Clostridioides difficile CD630_05770 (Hydrolase) [Q189C2]

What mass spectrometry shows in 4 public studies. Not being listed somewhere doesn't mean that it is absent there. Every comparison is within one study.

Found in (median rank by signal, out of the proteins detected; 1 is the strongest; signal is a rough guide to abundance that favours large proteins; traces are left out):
- cultured cells [rank 610 of 1600 (3 studies, 580 to 780)]
- cultured cells (Clostridioides difficile with Agathobacter rectalis) [rank 650 of 1700 (1 study)]

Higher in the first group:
- spores vs vegetative cells — spores of Clostridioides difficile 630 vs vegetative cells of Clostridioides difficile 630 grown in culture — 11× (n=3)